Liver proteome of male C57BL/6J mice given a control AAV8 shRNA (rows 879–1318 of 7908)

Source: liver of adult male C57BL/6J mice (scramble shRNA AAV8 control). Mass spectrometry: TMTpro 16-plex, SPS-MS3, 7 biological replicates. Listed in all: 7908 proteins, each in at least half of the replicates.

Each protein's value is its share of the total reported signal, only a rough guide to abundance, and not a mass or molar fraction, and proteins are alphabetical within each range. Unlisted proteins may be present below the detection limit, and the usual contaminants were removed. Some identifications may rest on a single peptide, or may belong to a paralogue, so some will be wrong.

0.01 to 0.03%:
  2900026A02Rik
  Aacs
  Aadat
  Abcc3
  Abcf1
  Abhd14b
  Acaa1b
  Acad9
  Acadsb
  Acat2
  Acot2
  Acp6
  Acsf3
  Acsm3
  Acsm5
  Acss2
  Actg1
  Actr1a
  Acy1
  Acy3
  Adhfe1
  Ago2
  Ahsa1
  Ahsg
  Ak4
  Akap1
  Akr1c19
  Alcam
  Als2
  Amt
  Ank1
  Anp32b
  Anxa2
  Anxa4
  Ap1g1
  Apmap
  Arfgap2
  Arfgef1
  Arhgef12
  Arl8b
  Armc1
  Arpc1b
  Arpc3
  As3mt
  Asgr1
  Atad1
  Atic
  Atl2
  Atl3
  Atp1b3
  Atp2b1
  Atp5me
  Atp6v1a
  Atp6v1h
  Auh
  Bag3
  Baiap2
  Banf1
  Bbox1
  Bckdha
  Birc6
  Blmh
  Blvra
  C1qbp
  C6
  C8a
  C9
  Ca1
  Cap1
  Capn2
  Capzb
  Ccdc124
  Ccdc47
  Ccdc93
  Cd2ap
  Cdc5l
  Cdh2
  Ces1c
  Ces1e
  Ces3b
  Cgnl1
  Chchd3
  Cherp
  Clint1
  Clmn
  Cmas
  Cmpk1
  Cndp2
  Col18a1
  Col6a1
  Cops2
  Cops4
  Coq6
  Coq8a
  Coq9
  Coro1b
  Coro1c
  Cox4i1
  Cpne1
  Cpne3
  Cul2
  Cul5
  Cyb5a
  Cyc1
  Cyfip1
  Cyp20a1
  Cyp2c54
  Cyp2c69
  Cyp2d22
  Cyp4a10
  Cyp4b1
  Cyp51a1
  Dctn1
  Dctn2
  Ddc
  Decr2
  Dhcr24
  Dhfr
  Dhrs11
  Dnaja1
  Dnaja2
  Dock1
  Dpysl2
  Dsg2
  Dtx3l
  Echdc2
  Echdc3
  Ehd1
  Eif2a
  Eif3j2
  Eif3l
  Eif4g3
  Elob
  Elp1
  Epb41l2
  Eps15
  Eps8l2
  Ero1b
  Etnppl
  Ezr
  F2
  Fabp5
  Fahd1
  Farp2
  Fdx1
  Fermt2
  Fhip2a
  Fkbp5
  Flii
  G3bp1
  G6pdx
  Gale
  Gapvd1
  Gatd3
  Gcat
  Gcdh
  Gda
  Ggcx
  Glo1
  Glrx3
  Glyctk
  Gm20547
  Gpam
  Grhpr
  Gsr
  Gss
  Gstm5
  Gstt3
  Gvin1
  H1-0
  H2-K1
  H3c2
  Hagh
  Hao1
  Hcfc1
  Herc4
  Hip1r
  Hnrnpab
  Hnrnpc
  Hoga1
  Hprt1
  Hpx
  Hrg
  Hsd17b11
  Hsd17b12
  Hsd3b2
  Hsd3b5
  Hspa13
  Hspa4l
  Hykk
  Idh3b
  Ifi47
  Igf2r
  Ilk
  Inhca
  Ipo7
  Itga1
  Itgb1
  Itpr1
  Itsn1
  Khsrp
  Kif1b
  Kif1c
  Kpnb1
  Kynu
  Lactb2
  Larp1
  Ldhd
  Lgals3bp
  Lgmn
  Lims2
  Lmo7
  Lpin1
  Macroh2a1
  Macroh2a2
  Man2a1
  Manba
  Manf
  Maoa
  Matr3
  Mecp2
  Metap1
  Metap2
  Mlycd
  Mprip
  Mrpl1
  Mrps31
  Msra
  Mtarc1
  Mtdh
  Mtor
  Mtus1
  Mup22
  Mup7
  Mybbp1a
  Naa16
  Nadk2
  Nags
  Napg
  Naprt
  Nat8f2
  Nbas
  Ndufa10
  Ndufa4
  Ndufa6
  Ndufc2
  Ndufs3
  Ndufs4
  Ndufs8
  Nln
  Nmi
  Nolc1
  Nploc4
  Nqo1
  Nqo2
  Nrdc
  Nsfl1c
  Nsun2
  Nt5c3a
  Nucb1
  Nup107
  Nup210
  Nup98
  Osbp
  Pafah2
  Paics
  Pak2
  Pals2
  Pard3
  Parp14
  Parp9
  Pbld1
  Pcbp1
  Pcbp3
  Pcdh1
  Pctp
  Pcyt2
  Pdcd11
  Pdcd2
  Pdhx
  Pdia6
  Pdlim1
  Pds5b
  Pecr
  Pex6
  Pfkfb1
  Pgd
  Pgls
  Pgrmc1
  Phyh
  Pi4ka
  Picalm
  Pigr
  Pitpnb
  Pkp2
  Plbd1
  Plcg1
  Pm20d1
  Pmpca
  Polr2a
  Ppcs
  Ppme1
  Prdx3
  Prelp
  Prkar2a
  Prkcsh
  Prpf40a
  Prpf6
  Prrc1
  Psma4
  Psmb4
  Psmb5
  Psmd12
  Psmd4
  Psmd6
  Psme4
  Pter
  Ptms
  Ptpn11
  Ptpn23
  Ptpn6
  Ptprd
  Pycr3
  Pygb
  Qprt
  Rab2a
  Rab6a
  Rab7a
  Rabggta
  Rai14
  Rbbp7
  Rock1
  Rpl10
  Rpl13
  Rpl14
  Rpl27
  Rpl30
  Rpl31
  Rpl34
  Rplp2
  Rps15a
  Rps24
  Rps9
  RTRAF
  Samhd1
  Samm50
  Scfd1
  Scrib
  Scyl2
  Sec16b
  Sec22b
  Sec24c
  Sec61a1
  Sephs2
  Sepsecs
  Septin6
  Serpinb6
  Serpinh1
  Set
  Sf3b3
  Sfpq
  Sgpl1
  Shpk
  Skic2
  Slc25a10
  Slc25a22
  Slco1b2
  Slk
  Smarcc2
  Snrpd2
  Snx2
  Snx5
  Spag9
  Spg7
  Spryd4
  Srrm2
  Srsf1
  Ssb
  St13
  Stat1
  Stat3
  Strap
  Stxbp3
  Sult1a1
  Sult1d1
  Supt5h
  Svil
  Sympk
  Syne2
  Taf15
  Tagln2
  Tars3
  Tecr
  Tfrc
  Thnsl2
  Thrap3
  Timm44
  Tmed10
  Tmod3
  Tnpo1
  Tns1
  Trim25
  Trip11
  Ttc39c
  Ttll12
  Ttpa
  Txndc5
  Txnrd1
  Txnrd2
  Ube2n
  Ube3a
  Ugt2b35
  Ugt2b5
  Ugt3a2
  Unc45a
  Upb1
  Uqcrfs1
  Urod
  Usp14
  Usp15
  Usp19
  Vdac3
  Vps13a
  Vps13d
  Vps26a
  Vps29
  Vps35
  Vps35l
  Vps4b
  Vtn
  Vwa5a
  Wars1
  Washc5
  Xpnpep1
  Yme1l1
  Ywhaz
  Zc3hav1
  Zmpste24
  Znfx1
  Zzef1